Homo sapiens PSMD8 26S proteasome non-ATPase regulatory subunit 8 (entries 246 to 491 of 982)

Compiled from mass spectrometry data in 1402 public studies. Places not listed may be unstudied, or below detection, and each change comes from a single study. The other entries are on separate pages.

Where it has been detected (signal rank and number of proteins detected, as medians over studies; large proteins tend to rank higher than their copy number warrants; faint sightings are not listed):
- MV4-11 cells; #1100 of 6300 (6 studies, 740 to 1300)
- cerebral organoids; #980 of 5400 (9 studies, middle half 790 to 1100)
- KG-1a cells; #1000 of 6000 (1 study)
- KG-1 cells; #1000 of 6000 (1 study)
- vertebra; #1000 of 5700 (1 study)
- SK-N-BE(2) cells (Homo sapiens with Human alphaherpesvirus 3); #1000 of 5600 (1 study)
- SET-2 cells; #1000 of 5900 (1 study)
- U1 cells (Homo sapiens with Human immunodeficiency virus 1); #1100 of 6400 (1 study)
- SCC61 cells; #780 of 3300 (1 study)
- bone marrow stromal cells; #720 of 2800 (2 studies, 540 to 900)
- TT cells; #1200 of 8100 (1 study)
- monocytes (Homo sapiens with Zika virus); #720 of 2800 (1 study)
- OVCAR-8 cells; #1100 of 6000 (3 studies, 550 to 1600)
- DLD-1 cells; #880 of 4200 (8 studies, middle half 840 to 1100)
- enteroids; #1100 of 6300 (1 study)
- fibroblasts (Homo sapiens with Human betaherpesvirus 5); #1100 of 6900 (1 study)
- memory T cells; #1000 of 5500 (1 study)
- ARPE-19 cells; #1100 of 6600 (2 studies, 540 to 1700)
- low-grade serous ovarian cancer cells; #790 of 3400 (1 study)
- Caki-2 cells; #780 of 3300 (1 study)
- OCI-AML5 cells; #1000 of 5900 (1 study)
- cardiac fibroblasts; #770 of 3200 (2 studies, 660 to 890)
- pancreatic stellate cells; #890 of 4200 (1 study)
- HEL92.1.7 cells; #1000 of 5800 (1 study)
- temporal artery; #890 of 4200 (1 study)
- ovarian tumor; #1200 of 7300 (3 studies, 960 to 1500)
- iPSC-derived macrophages; #930 of 4500 (4 studies, 630 to 1400)
- ABC-1 cells; #800 of 3300 (1 study)
- WI-38 cells; #700 of 2500 (1 study)
- tumor pericytes; #1000 of 5600 (1 study)
- activated CD4+ T cells; #820 of 3400 (1 study)
- HepG2 cells; #1100 of 6000 (20 studies, middle half 820 to 1400)
- iPS cells; #810 of 3400 (5 studies, 580 to 850)
- VCaP cells; #1100 of 6300 (2 studies, 930 to 1300)
- iPSC-derived neuronal cells; #1200 of 7600 (1 study)
- ACHN cells; #820 of 3400 (1 study)
- Mono-Mac-6 cells; #1100 of 6000 (1 study)
- EOL-1 cells; #1100 of 5900 (1 study)
- A549-ACE2 cells (Homo sapiens with Severe acute respiratory syndrome-related coronavirus); #1100 of 5700 (1 study)
- THP-1 cells; #960 of 4600 (18 studies, middle half 860 to 1200)
- dermal fibroblasts; #1000 of 5300 (10 studies, middle half 910 to 1700)
- prostate cancer cells; #1300 of 8400 (2 studies, 870 to 1700)
- N/TERT keratinocytes; #970 of 4700 (1 study)
- U2OS cells; #980 of 4800 (20 studies, middle half 650 to 1400)
- BJ fibroblasts; #700 of 2500 (1 study)
- Panc-1 cells; #1100 of 5600 (8 studies, middle half 890 to 1400)
- circulating osteoprogenitor cells; #760 of 2900 (1 study)
- UM-UC-3 cells; #920 of 4100 (2 studies, 750 to 1100)
- astrocytes (Homo sapiens with Severe acute respiratory syndrome coronavirus 2); #1100 of 5600 (1 study)
- embryonic stem cells; #1200 of 7100 (6 studies, 520 to 2100)
- MRC-5 cells (Homo sapiens with Simian adenovirus Y25 with Severe acute respiratory syndrome coronavirus 2); #1100 of 5900 (1 study)
- ACH-3P cells; #730 of 2600 (1 study)
- liver spheroids; #870 of 3600 (2 studies, 860 to 870)
- KARPAS-45 cells; #830 of 3400 (1 study)
- iPSC-derived neurons; #1200 of 6800 (6 studies, 660 to 2700)
- UT-7 cells; #1100 of 5900 (1 study)
- medulloblastoma tumor; #1300 of 8300 (1 study)
- MM.1S cells; #1100 of 5600 (8 studies, middle half 850 to 1500)
- T cells; #890 of 3700 (7 studies, 560 to 2600)
- induced regulatory T cells; #860 of 3500 (1 study)
- cervical squamous cell carcinoma cells; #1200 of 6300 (1 study)
- SKM-1 cells; #1100 of 6000 (1 study)
- urothelial tumor cells; #890 of 3700 (1 study)
- T24 cells; #960 of 4400 (4 studies, 720 to 1300)
- mesangial cells; #1200 of 6800 (1 study)
- BT40 cells; #990 of 4600 (1 study)
- Huh7 cells; #1200 of 7000 (12 studies, middle half 960 to 1500)
- JSQ-3 cells; #830 of 3300 (1 study)
- LOUCY cells; #880 of 3600 (1 study)
- MFM223 and MDA-MB-231 cells; #1200 of 6900 (1 study)
- HBEC3-KT cells; #1000 of 4600 (1 study)
- adrenal gland; #1200 of 6300 (3 studies, 940 to 1400)
- H226 cells; #820 of 3100 (1 study)
- coronary artery endothelial cells; #920 of 3900 (4 studies, 350 to 960)
- pancreatic tumor; #1300 of 7600 (3 studies, 1300 to 1600)
- myoblasts; #770 of 2700 (2 studies, 580 to 950)
- cartilage chondrocytes; #820 of 3100 (1 study)
- intestinal organoid monolayers (Homo sapiens with microbial community); #1200 of 6300 (1 study)
- Caki-1 cells; #780 of 2800 (2 studies, 760 to 800)
- PNT1A cells; #1100 of 5300 (1 study)
- A549-hACE2 cells (Homo sapiens with Severe acute respiratory syndrome coronavirus 2); #1200 of 6700 (1 study)
- MNT-1 cells; #1100 of 5800 (2 studies, 490 to 1800)
- tumor-associated macrophages; #1000 of 4700 (2 studies, 810 to 1200)
- pericytes (Homo sapiens with Human immunodeficiency virus 1 with Severe acute respiratory syndrome coronavirus 2); #1200 of 6500 (1 study)
- A549-hACE2 cells; #1200 of 6700 (1 study)
- RS4;11 cells; #1200 of 5800 (1 study)
- brainstem organoids; #830 of 3000 (1 study)
- bronchial epithelial cells; #1000 of 4600 (2 studies, 810 to 1200)
- KGN cells; #970 of 4100 (3 studies, 820 to 1100)
- oocytes; #660 of 1900 (1 study)
- bone marrow reticulocytes; #630 of 1700 (1 study)
- skin fibroblasts; #970 of 4100 (9 studies, middle half 740 to 1200)
- HT-29 cells; #1300 of 7500 (5 studies, 710 to 2100)
- A549 cells (Homo sapiens with Human adenovirus C serotype 5); #1100 of 5600 (1 study)
- PeTa cells; #920 of 3700 (1 study)
- CHLA-266 cells; #800 of 2700 (1 study)
- Ishikawa cells; #1100 of 5400 (2 studies, 800 to 1400)
- C3A cells; #900 of 3400 (1 study)
- OCI-AML2 cells; #1100 of 5200 (2 studies, 930 to 1300)
- T-REx-293 cells; #1300 of 7100 (2 studies, 800 to 1800)
- HFE145 cells; #750 of 2400 (1 study)
- gingival fibroblasts (Homo sapiens with Human alphaherpesvirus 1); #1100 of 5200 (1 study)
- epidermis; #660 of 1900 (3 studies, 650 to 720)
- MOLM-13 cells; #1200 of 5800 (3 studies, 860 to 1600)
- CCRF-CEM cells; #930 of 3600 (1 study)
- RPE1 cells; #850 of 3000 (5 studies, 380 to 1600)
- MDA-MB-231 cells; #1000 of 4300 (38 studies, middle half 840 to 1300)
- Ewing sarcoma xenograft tumors (Homo sapiens with Mus musculus); #1200 of 5600 (1 study)
- Huh1 cells; #1200 of 5900 (2 studies, 870 to 1500)
- HFF-1 cells (Homo sapiens with Monkeypox virus); #850 of 3000 (1 study)
- SIG-M5 cells; #1200 of 5800 (1 study)
- Huh7 cells (Homo sapiens with MERS coronavirus); #1300 of 6900 (1 study)
- iPSC-derived astrocytes; #1300 of 6800 (4 studies, 870 to 3100)
- Huh-7 Lunet cells; #800 of 2700 (1 study)
- astrocytes (Homo sapiens with Human immunodeficiency virus 1 with Severe acute respiratory syndrome coronavirus 2); #1200 of 5600 (1 study)
- teratoma; #910 of 3400 (1 study)
- PL-21 cells; #1200 of 5700 (1 study)
- BJ-5ta cells; #1300 of 6400 (1 study)
- THP-1 macrophages; #990 of 4000 (10 studies, middle half 880 to 1000)
- medulloblastoma; #1400 of 7700 (2 studies, 1300 to 1500)
- cardiac organoids; #1100 of 5200 (2 studies, 1000 to 1200)
- iPSC-derived microglia; #1100 of 4800 (4 studies, 750 to 1300)
- MM6 cells; #1200 of 5900 (1 study)
- MCF7 and T47D cells; #1400 of 7400 (1 study)
- PEER cells; #920 of 3400 (1 study)
- chronic lymphocytic leukemia cells; #980 of 3800 (3 studies, 780 to 1500)
- germinal vesicle oocytes; #1200 of 6000 (1 study)
- skin organoid epidermis; #1300 of 7100 (1 study)
- organotypic epidermis; #1300 of 6700 (1 study)
- KYSE-270 cells; #1400 of 8300 (1 study)
- double-positive cells; #1200 of 5800 (1 study)
- Hs 578T cells; #1200 of 5600 (2 studies, 940 to 1500)
- SK-MEL-239 cells; #1100 of 4700 (1 study)
- ovarian carcinoma; #1100 of 4400 (1 study)
- HSMM-C3 cells; #1000 of 4100 (1 study)
- adipocytes; #980 of 3700 (2 studies, 540 to 1400)
- T47D cells; #1000 of 4300 (8 studies, middle half 740 to 1500)
- naive T cells; #1200 of 5400 (1 study)
- endothelial cells; #830 of 2700 (2 studies, 610 to 1000)
- stem cell-derived cerebral organoids; #1200 of 5600 (1 study)
- pancreatic neuroendocrine neoplasm; #1300 of 7000 (1 study)
- HBLAK cells; #790 of 2400 (1 study)
- neurons; #1200 of 5800 (1 study)
- pancreatic islets; #1100 of 4700 (3 studies, 790 to 1700)
- left atrium; #1200 of 5300 (1 study)
- 22Rv1 cells; #1100 of 5100 (9 studies, middle half 960 to 1300)
- ML-2 cells; #1200 of 5800 (1 study)
- kidney tubules; #1100 of 5000 (1 study)
- CD4+CCR6+ T cells; #1100 of 5000 (1 study)
- PLB-985 cells; #1200 of 5900 (1 study)
- A-498 cells; #1200 of 5300 (2 studies, 910 to 1500)
- mature monocyte-derived dendritic cells (Homo sapiens with human herpesvirus 1); #990 of 3800 (1 study)
- OMM2.5 cells; #940 of 3400 (1 study)
- skeletal muscle organoids; #490 of 920 (1 study)
- HFFF-TERT fibroblasts; #1400 of 6900 (2 studies, 920 to 1800)
- monocyte-derived mature dendritic cells (Homo sapiens with Human alphaherpesvirus 1); #1000 of 3900 (1 study)
- pericytes (Homo sapiens with Severe acute respiratory syndrome coronavirus 2); #1300 of 6500 (1 study)
- SK-N-BE(2)-C cells; #1100 of 4700 (1 study)
- SUP-T1 cells; #850 of 2700 (2 studies, 780 to 920)
- AMO-1 cells; #1000 of 3900 (2 studies, 850 to 1200)
- P12-ICHIKAWA cells; #950 of 3300 (1 study)
- primary hepatocytes; #1200 of 4900 (3 studies, 460 to 1200)
- mature monocyte-derived dendritic cells; #1000 of 3800 (1 study)
- induced hepatocytes; #1300 of 5900 (1 study)
- 1BR3-hTERT cells; #1400 of 7400 (1 study)
- lung adenocarcinoma cells; #1400 of 7100 (2 studies)
- HFFF2 cells; #1300 of 6700 (1 study)
- keratinocytes; #1100 of 4100 (6 studies, 600 to 2400)
- BT-474 cells; #1300 of 5800 (4 studies, 760 to 2700)
- epidermal keratinocytes; #900 of 2900 (3 studies, 790 to 1600)
- MCF7 cells; #1100 of 4600 (32 studies, middle half 820 to 1400)
- SiHa cells (Homo sapiens with Human papillomavirus type 16); #1000 of 3900 (1 study)
- monocyte-derived mature dendritic cells; #1000 of 3900 (1 study)
- SQ20B cells; #940 of 3200 (1 study)
- HMC3 cells; #1500 of 8100 (2 studies, 780 to 2200)
- stem cell-derived cardiomyocyte aggregates; #1000 of 4000 (1 study)
- blood neutrophils; #1000 of 4000 (7 studies, 500 to 1600)
- synovial fibroblasts; #1300 of 6000 (1 study)
- VL-17A cells; #1300 of 6100 (1 study)
- pancreatic ductal adenocarcinoma xenograft (Homo sapiens with Mus musculus); #880 of 2800 (1 study)
- iPSC-derived cardiomyocytes; #1100 of 4600 (8 studies, middle half 890 to 1300)
- HL-60 cells; #1200 of 5400 (5 studies, 690 to 1700)
- cholangiocytes; #1400 of 7500 (1 study)
- colon organoids; #970 of 3300 (3 studies, 960 to 1100)
- 143B cells; #1100 of 4500 (1 study)
- SUM159PT cells; #1300 of 5600 (5 studies, 660 to 3200)
- jejunal mucosa; #1300 of 6400 (1 study)
- Panc 10.05 cells; #1200 of 5500 (1 study)
- LM2 cells; #1400 of 7400 (1 study)
- C1R cells; #800 of 2200 (1 study)
- SK-N-SH cells (Homo sapiens with West Nile virus); #950 of 3200 (1 study)
- dental pulp stem cells; #1100 of 4400 (1 study)
- skull bone marrow; #1100 of 4300 (1 study)
- UPMD2 cells; #950 of 3200 (1 study)
- type 1 skeletal muscle fibers; #730 of 1900 (1 study)
- foreskin fibroblasts; #920 of 3000 (3 studies, 900 to 1900)
- T-ALL cells; #1500 of 7500 (1 study)
- HD-MB03 cells; #1100 of 4300 (2 studies)
- U937 cells; #1200 of 5400 (6 studies, 860 to 1700)
- Huh7 cells (Homo sapiens with Severe acute respiratory syndrome coronavirus 2); #1300 of 5900 (2 studies, 1200 to 1400)
- internal thoracic artery endothelial cells; #940 of 3000 (1 study)
- HFFF-TERT fibroblasts (Homo sapiens with Vaccinia virus); #1400 of 6900 (2 studies, 990 to 1900)
- anterior lens capsule; #1300 of 5500 (1 study)
- prostate; #1200 of 4700 (2 studies, 1100 to 1200)
- AsPC-1 cells; #1100 of 4000 (3 studies, 1000 to 1900)
- H9 embryonic stem cells; #1200 of 4600 (1 study)
- telencephalic organoids; #1300 of 5900 (1 study)
- MOLT-4 cells; #1300 of 5600 (2 studies, 990 to 1600)
- brown adipocytes; #950 of 3100 (1 study)
- bone marrow; #1100 of 3800 (2 studies)
- NCI-H838 cells; #970 of 3100 (1 study)
- K029A cells; #1400 of 6600 (1 study)
- NCI-H1650 cells; #1000 of 3300 (1 study)
- AML cells; #1300 of 5800 (4 studies, 550 to 2300)
- NB1 cells; #1600 of 8300 (2 studies, 810 to 2400)
- RERF-LC-KJ cells; #990 of 3300 (1 study)
- iPSC-derived cardioids; #1200 of 4600 (1 study)
- BE(2)-C cells; #1300 of 5400 (2 studies, 1000 to 1600)
- MDA-MB-468 cells; #1300 of 5600 (5 studies, 800 to 2400)
- OCI cells; #940 of 2900 (1 study)
- CuFi-5 cells; #1100 of 3700 (1 study)
- MOLT-16 cells; #1000 of 3400 (1 study)
- PEO1 cells; #1400 of 6300 (1 study)
- SCC13 cells; #1200 of 4400 (1 study)
- HSB-2 cells; #1000 of 3300 (1 study)
- 786-O cells; #770 of 1900 (2 studies, 680 to 860)
- NB4 cells; #1200 of 4900 (2 studies, 1200 to 1300)
- IMR-32 cells; #1000 of 3200 (1 study)
- hTERT-BJ-5ta fibroblasts; #860 of 2300 (1 study)
- retina; #1100 of 4100 (2 studies, 990 to 1300)
- HUVEC-CS cells; #1400 of 5900 (1 study)
- pancreatic β-like cell spheroids; #860 of 2400 (1 study)
- podocytes; #920 of 2700 (2 studies, 830 to 1000)
- RPTEC/TERT1 cells; #1000 of 3300 (2 studies, 950 to 1100)
- pelvis bone marrow; #1300 of 5500 (1 study)
- HPB-ALL cells; #1000 of 3200 (1 study)
- HMEC-1 cells; #1000 of 3300 (1 study)
- interventricular septum; #1300 of 5400 (1 study)
- bone marrow leukemic blasts; #840 of 2200 (1 study)
- nasal epithelium ALI culture; #1200 of 4300 (1 study)
- Huh7 xenograft tumor (Homo sapiens with Mus musculus); #1200 of 4400 (1 study)
- tear fluid; #1000 of 3100 (4 studies, 800 to 1400)
- exocrine pancreas; #1400 of 5800 (2 studies, 1300 to 1400)
- SW48 cells; #1000 of 3400 (1 study)
- monocyte-derived mature dendritic cells (Homo sapiens with Human alphaherpesvirus 2); #1100 of 3900 (1 study)
- heart left ventricle; #1200 of 4300 (4 studies, 840 to 2000)